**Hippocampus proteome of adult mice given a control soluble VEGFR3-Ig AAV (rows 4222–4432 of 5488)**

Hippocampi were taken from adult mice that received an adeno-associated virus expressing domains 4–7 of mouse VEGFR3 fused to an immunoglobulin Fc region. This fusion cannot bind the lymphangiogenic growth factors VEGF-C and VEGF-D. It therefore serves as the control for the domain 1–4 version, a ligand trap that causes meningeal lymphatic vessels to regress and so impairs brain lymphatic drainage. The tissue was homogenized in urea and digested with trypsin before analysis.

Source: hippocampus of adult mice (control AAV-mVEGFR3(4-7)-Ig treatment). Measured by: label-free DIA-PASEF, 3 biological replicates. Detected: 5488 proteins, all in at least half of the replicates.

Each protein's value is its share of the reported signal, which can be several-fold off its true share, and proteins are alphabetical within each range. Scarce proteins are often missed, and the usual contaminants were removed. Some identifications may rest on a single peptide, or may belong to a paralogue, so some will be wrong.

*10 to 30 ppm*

| gene | accession | description |
| --- | --- | --- |
| Abca5 | Q8K448 | Cholesterol transporter ABCA5 |
| Abcc9 | P70170 | ATP-binding cassette sub-family C member 9 |
| Abhd3 | Q91ZH7 | Phospholipase ABHD3 |
| Acad10 | Q8K370 | Acyl-CoA dehydrogenase family member 10 |
| Acot8 | P58137 | Acyl-coenzyme A thioesterase 8 |
| Acta2/Actg2 | P62737 | Actin, aortic smooth muscle |
| Adhfe1 | Q8R0N6 | Hydroxyacid-oxoacid transhydrogenase, mitochondrial |
| Adprm | Q99KS6 | Manganese-dependent ADP-ribose/CDP-alcohol diphosphatase |
| Ahi1 | Q8K3E5 | Jouberin |
| Akt2 | Q60823 | RAC-beta serine/threonine-protein kinase |
| Aldh1l2 | Q8K009 | Mitochondrial 10-formyltetrahydrofolate dehydrogenase |
| Aldh3b2/Aldh3b3/Aldh3b1 | E9Q3E1 | Aldehyde dehydrogenase family 3 member B2 |
| Aldh3b3/Aldh3b1 | J3QMK6 | Aldehyde dehydrogenase family 3 member B3 |
| Anks1a | P59672 | Ankyrin repeat and SAM domain-containing protein 1A |
| Ap4s1 | Q9WVL1 | AP-4 complex subunit sigma-1 |
| Arb2a | Q3TNH5 | Cotranscriptional regulator ARB2A |
| Arhgap6 | O54834 | Rho GTPase-activating protein 6 |
| Arhgdib | Q61599 | Rho GDP-dissociation inhibitor 2 |
| Arrb2 | Q91YI4 | Beta-arrestin-2 |
| Asph | Q8BSY0 | Aspartyl/asparaginyl beta-hydroxylase |
| Asphd1 | Q2TA57 | Aspartate beta-hydroxylase domain-containing protein 1 |
| Bag1 | Q60739 | BAG family molecular chaperone regulator 1 |
| Bccip | Q9CWI3 | BRCA2 and CDKN1A-interacting protein |
| Bclaf1 | Q8K019 | Bcl-2-associated transcription factor 1 |
| Bpnt2 | Q80V26 | Golgi-resident adenosine 3',5'-bisphosphate 3'-phosphatase |
| Brap | Q99MP8 | BRCA1-associated protein |
| Brinp2 | Q6DFY8 | BMP/retinoic acid-inducible neural-specific protein 2 |
| C1ql1/C1ql2/C1ql3 | O88992 | C1q-related factor |
| C9orf72 | Q6DFW0 | Guanine nucleotide exchange factor C9orf72 homolog |
| Cavin2 | Q63918 | Caveolae-associated protein 2 |
| Cdc23 | Q8BGZ4 | Cell division cycle protein 23 homolog |
| Celf3 | Q8CIN6 | CUGBP Elav-like family member 3 |
| Celsr2 | Q9R0M0 | Cadherin EGF LAG seven-pass G-type receptor 2 |
| Chd4 | Q6PDQ2 | Chromodomain-helicase-DNA-binding protein 4 |
| Chrm1 | P12657 | Muscarinic acetylcholine receptor M1 |
| Churc1 | Q6DG52 | Protein Churchill |
| Cldn12 | Q9ET43 | Claudin-12 |
| Cmtr1 | Q9DBC3 | Cap-specific mRNA (nucleoside-2'-O-)-methyltransferase 1 |
| Cog7 | Q3UM29 | Conserved oligomeric Golgi complex subunit 7 |
| Commd8 | Q9CZG3 | COMM domain-containing protein 8 |
| Cops7b | Q8BV13 | COP9 signalosome complex subunit 7b |
| Cpeb3 | Q7TN99 | Cytoplasmic polyadenylation element-binding protein 3 |
| Crot | Q9DC50 | Peroxisomal carnitine O-octanoyltransferase |
| Csrp2 | P97314 | Cysteine and glycine-rich protein 2 |
| Ctsh | P49935 | Pro-cathepsin H |
| Ddx50 | Q99MJ9 | ATP-dependent RNA helicase DDX50 |
| Dffa | O54786 | DNA fragmentation factor subunit alpha |
| Dguok | Q9QX60 | Deoxyguanosine kinase, mitochondrial |
| Dnlz | Q9D113 | DNL-type zinc finger protein |
| Dock7 | Q8R1A4 | Dedicator of cytokinesis protein 7 |
| Dohh | Q99LN9 | Deoxyhypusine hydroxylase |
| Dpm1 | O70152 | Dolichol-phosphate mannosyltransferase subunit 1 |
| Ears2 | Q9CXJ1 | Nondiscriminating glutamyl-tRNA synthetase EARS2, mitochondrial |
| Ehbp1 | Q69ZW3 | EH domain-binding protein 1 |
| Eif2b2 | Q99LD9 | Translation initiation factor eIF2B subunit beta |
| Emb | P21995 | Embigin |
| Fam120b | Q6RI63 | Constitutive coactivator of peroxisome proliferator-activated receptor gamma |
| Fam13c | Q9DBR2 | Protein FAM13C |
| Fam91a1 | Q3UVG3 | Protein FAM91A1 |
| Fbxo7 | Q3U7U3 | F-box only protein 7 |
| Flrt2 | Q8BLU0 | Leucine-rich repeat transmembrane protein FLRT2 |
| Fnbp1l | Q8K012 | Formin-binding protein 1-like |
| Galnt16 | Q9JJ61 | Polypeptide N-acetylgalactosaminyltransferase 16 |
| Gap43 | P06837 | Neuromodulin |
| Gfm2 | Q8R2Q4 | Ribosome-releasing factor 2, mitochondrial |
| Gigyf2 | Q6Y7W8 | GRB10-interacting GYF protein 2 |
| Hdac5 | Q9Z2V6 | Histone deacetylase 5 |
| Hecw2 | Q6I6G8 | E3 ubiquitin-protein ligase HECW2 |
| Hook1 | Q8BIL5 | Protein Hook homolog 1 |
| Hpx | Q91X72 | Hemopexin |
| Hs1bp3 | Q3TC93 | HCLS1-binding protein 3 |
| Il33 | Q8BVZ5 | Interleukin-33 |
| Ilkap | Q8R0F6 | Integrin-linked kinase-associated serine/threonine phosphatase 2C |
| Ip6k1 | Q6PD10 | Inositol hexakisphosphate kinase 1 |
| Irf3 | P70671 | Interferon regulatory factor 3 |
| Kcnc3 | Q63959 | Voltage-gated potassium channel KCNC3 |
| Kpna1 | Q60960 | Importin subunit alpha-5 |
| Larp4b | Q6A0A2 | La-related protein 4B |
| Lingo2 | Q3URE9 | Leucine-rich repeat and immunoglobulin-like domain-containing nogo receptor-interacting protein 2 |
| Lmbrd1 | Q8K0B2 | Lysosomal cobalamin transport escort protein LMBD1 |
| Lpcat4 | Q6NVG1 | Lysophospholipid acyltransferase LPCAT4 |
| Lpgat1 | Q91YX5 | Acyl-CoA:lysophosphatidylglycerol acyltransferase 1 |
| Lrfn2 | Q80TG9 | Leucine-rich repeat and fibronectin type-III domain-containing protein 2 |
| Lrrc4c | Q8C031 | Leucine-rich repeat-containing protein 4C |
| Lrrc8b | Q5DU41 | Volume-regulated anion channel subunit LRRC8B |
| Lrrc8c | Q8R502 | Volume-regulated anion channel subunit LRRC8C |
| Man2b1 | O09159 | Lysosomal alpha-mannosidase |
| Map4k3 | Q99JP0 | Mitogen-activated protein kinase kinase kinase kinase 3 |
| Mapda | Q80SY6 | N6-Methyl-AMP deaminase |
| Mapk14 | P47811 | Mitogen-activated protein kinase 14 |
| Mapk8 | Q91Y86 | Mitogen-activated protein kinase 8 |
| Mapkap1 | Q8BKH7 | Target of rapamycin complex 2 subunit MAPKAP1 |
| Mdga2 | P60755 | MAM domain-containing glycosylphosphatidylinositol anchor protein 2 |
| Meak7 | Q8K0P3 | MTOR-associated protein MEAK7 |
| Micos13 | Q8R404 | MICOS complex subunit MIC13 |
| Mmaa | Q8C7H1 | Methylmalonic aciduria type A homolog, mitochondrial |
| Mnat1 | P51949 | CDK-activating kinase assembly factor MAT1 |
| Mpped2 | Q9CZJ0 | Metallophosphoesterase MPPED2 |
| Mrpl38 | Q8K2M0 | Large ribosomal subunit protein mL38 |
| Mrps16 | Q9CPX7 | Small ribosomal subunit protein bS16m |
| Msi1 | Q61474 | RNA-binding protein Musashi homolog 1 |
| Mta1 | Q8K4B0 | Metastasis-associated protein MTA1 |
| Myd88 | P22366 | Myeloid differentiation primary response protein MyD88 |
| Naa35 | Q6PHQ8 | N-alpha-acetyltransferase 35, NatC auxiliary subunit |
| Naa38 | Q9D2U5 | N-alpha-acetyltransferase 38, NatC auxiliary subunit |
| Nectin1 | Q9JKF6 | Nectin-1 |
| Nectin3 | Q9JLB9 | Nectin-3 |
| Nhp2 | Q9CRB2 | H/ACA ribonucleoprotein complex subunit 2 |
| Nr3c1 | P06537 | Glucocorticoid receptor |
| Ntan1 | Q64311 | Protein N-terminal asparagine amidohydrolase |
| Ntmt1 | Q8R2U4 | N-terminal Xaa-Pro-Lys N-methyltransferase 1 |
| Nudt7 | Q99P30 | Peroxisomal coenzyme A diphosphatase NUDT7 |
| Ogfod1 | Q3U0K8 | Prolyl 3-hydroxylase OGFOD1 |
| Olfm2 | Q8BM13 | Noelin-2 |
| Oxa1l | Q8BGA9 | Mitochondrial inner membrane protein OXA1L |
| Pcm1 | Q9R0L6 | Pericentriolar material 1 protein |
| Pdcd2 | P46718 | Programmed cell death protein 2 |
| Pex1 | Q5BL07 | Peroxisomal ATPase PEX1 |
| Pfkfb2 | P70265 | 6-phosphofructo-2-kinase/fructose-2,6-bisphosphatase 2 |
| Phax | Q9JJT9 | Phosphorylated adapter RNA export protein |
| Phf14 | Q9D4H9 | PHD finger protein 14 |
| Phkg2 | Q9DB30 | Phosphorylase b kinase gamma catalytic chain, liver/testis isoform |
| Pigt | Q8BXQ2 | GPI-anchor transamidase component PIGT |
| Pik3r1 | P26450 | Phosphatidylinositol 3-kinase regulatory subunit alpha |
| Pisd | Q8BSF4 | Phosphatidylserine decarboxylase proenzyme, mitochondrial |
| Pla2g6 | P97819 | 85/88 kDa calcium-independent phospholipase A2 |
| Plcd3 | Q8K2J0 | 1-phosphatidylinositol 4,5-bisphosphate phosphodiesterase delta-3 |
| Plppr3 | Q7TPB0 | Phospholipid phosphatase-related protein type 3 |
| Pltp | P55065 | Phospholipid transfer protein |
| Plxna2 | P70207 | Plexin-A2 |
| Plxnd1 | Q3UH93 | Plexin-D1 |
| Pofut2 | Q8VHI3 | GDP-fucose protein O-fucosyltransferase 2 |
| Polr2b | Q8CFI7 | DNA-directed RNA polymerase II subunit RPB2 |
| Ppp4r2 | Q0VGB7 | Serine/threonine-protein phosphatase 4 regulatory subunit 2 |
| Prex1 | Q69ZK0 | Phosphatidylinositol 3,4,5-trisphosphate-dependent Rac exchanger 1 protein |
| Prkab1 | Q9R078 | 5'-AMP-activated protein kinase subunit beta-1 |
| Prp4k | Q61136 | Serine/threonine-protein kinase PRP4 homolog |
| Psmf1 | Q8BHL8 | Proteasome inhibitor PI31 subunit |
| Ptma | P26350 | Prothymosin alpha |
| Ptpn5 | P54830 | Tyrosine-protein phosphatase non-receptor type 5 |
| Ptprn | Q60673 | Receptor-type tyrosine-protein phosphatase-like N |
| Q8BZJ8 | Q8BZJ8 | Uncharacterized protein C8orf34 homolog |
| Q8R092 | Q8R092 | Protein C1orf43 homolog |
| Qtrt2 | B8ZXI1 | Queuine tRNA-ribosyltransferase accessory subunit 2 |
| Rad21 | Q61550 | Double-strand-break repair protein rad21 homolog |
| Rbck1 | Q9WUB0 | RanBP-type and C3HC4-type zinc finger-containing protein 1 |
| Rbm15 | Q0VBL3 | RNA-binding protein 15 |
| Rbm22 | Q8BHS3 | Pre-mRNA-splicing factor RBM22 |
| Rer1 | Q9CQU3 | Protein RER1 |
| Rnf170 | Q8CBG9 | E3 ubiquitin-protein ligase RNF170 |
| Rnf34 | Q99KR6 | E3 ubiquitin-protein ligase RNF34 |
| Rngtt | O55236 | mRNA-capping enzyme |
| Rufy1 | Q8BIJ7 | RUN and FYVE domain-containing protein 1 |
| Rufy2 | Q8R4C2 | RUN and FYVE domain-containing protein 2 |
| Sart1 | Q9Z315 | U4/U6.U5 tri-snRNP-associated protein 1 |
| Scaf1 | Q5U4C3 | Splicing factor, arginine/serine-rich 19 |
| Scn1a | A2APX8 | Sodium channel protein type 1 subunit alpha |
| Sec63 | Q8VHE0 | Translocation protein SEC63 homolog |
| Sh2d5 | Q8JZW5 | SH2 domain-containing protein 5 |
| Sh3pxd2a | O89032 | SH3 and PX domain-containing protein 2A |
| Shoc2 | O88520 | Leucine-rich repeat protein SHOC-2 |
| Slc1a1 | P51906 | Excitatory amino acid transporter 3 |
| Slc25a19 | Q9DAM5 | Mitochondrial thiamine pyrophosphate carrier |
| Slc25a33/Slc25a36 | Q3TZX3 | Solute carrier family 25 member 33 |
| Slc25a44 | Q8BGF9 | Solute carrier family 25 member 44 |
| Slc25a51 | Q5HZI9 | Mitochondrial nicotinamide adenine dinucleotide transporter SLC25A51 |
| Smyd3 | Q9CWR2 | Histone-lysine N-methyltransferase SMYD3 |
| Snrk | Q8VDU5 | SNF-related serine/threonine-protein kinase |
| Snx10 | Q9CWT3 | Sorting nexin-10 |
| Snx24 | Q9CRB0 | Sorting nexin-24 |
| Snx9 | Q91VH2 | Sorting nexin-9 |
| Spcs3 | Q6ZWQ7 | Signal peptidase complex subunit 3 |
| Srrm1 | Q52KI8 | Serine/arginine repetitive matrix protein 1 |
| Ssbp2/Ssbp3 | Q9CYZ8 | Single-stranded DNA-binding protein 2 |
| Stk4 | Q9JI11 | Serine/threonine-protein kinase 4 |
| Stt3a | P46978 | Dolichyl-diphosphooligosaccharide--protein glycosyltransferase subunit STT3A |
| Sumo1 | P63166 | Small ubiquitin-related modifier 1 |
| Supt16h | Q920B9 | FACT complex subunit SPT16 |
| Sybu | Q8BHS8 | Syntabulin |
| Tamalin | Q9JJA9 | General receptor for phosphoinositides 1-associated scaffold protein |
| Tanc1 | Q0VGY8 | Protein TANC1 |
| Tbc1d1 | Q60949 | TBC1 domain family member 1 |
| Tbc1d13 | Q8R3D1 | TBC1 domain family member 13 |
| Tbk1 | Q9WUN2 | Serine/threonine-protein kinase TBK1 |
| Tcf3/Tcf4/Tcf12 | P15806 | Transcription factor E2-alpha |
| Tcof1 | O08784 | Treacle protein |
| Tdp2 | Q9JJX7 | Tyrosyl-DNA phosphodiesterase 2 |
| Thap11 | Q9JJD0 | THAP domain-containing protein 11 |
| Thrsp | Q62264 | Thyroid hormone-inducible hepatic protein |
| Tia1 | P52912 | Cytotoxic granule associated RNA binding protein TIA1 |
| Tle5 | P63002 | TLE family member 5 |
| Tmcc1 | Q69ZZ6 | Transmembrane and coiled-coil domains protein 1 |
| Tmem132a | Q922P8 | Transmembrane protein 132A |
| Tmf1 | B9EKI3 | TATA element modulatory factor |
| Tns3 | Q5SSZ5 | Tensin-3 |
| Tox4 | Q8BU11 | TOX high mobility group box family member 4 |
| Trafd1 | Q3UDK1 | TRAF-type zinc finger domain-containing protein 1 |
| Tspan9 | Q8BJU2 | Tetraspanin-9 |
| Ubash3b | Q8BGG7 | Ubiquitin-associated and SH3 domain-containing protein B |
| Usp24 | B1AY13 | Ubiquitin carboxyl-terminal hydrolase 24 |
| Vkorc1l1 | Q6TEK5 | Vitamin K epoxide reductase complex subunit 1-like protein 1 |
| Vps37a | Q8CHS8 | Vacuolar protein sorting-associated protein 37A |
| Vps37c | Q8R105 | Vacuolar protein sorting-associated protein 37C |
| Vti1a | O89116 | Vesicle transport through interaction with t-SNAREs homolog 1A |
| Washc3 | Q9CR27 | WASH complex subunit 3 |
| Yap1 | P46938 | Transcriptional coactivator YAP1 |
| Yrdc | Q3U5F4 | Threonylcarbamoyl-AMP synthase |
| Zc3h4 | Q6ZPZ3 | Zinc finger CCCH domain-containing protein 4 |
| Zcchc8 | Q9CYA6 | Zinc finger CCHC domain-containing protein 8 |
| Zmym3 | Q9JLM4 | Zinc finger MYM-type protein 3 |
| Znf638 | Q61464 | Zinc finger protein 638 |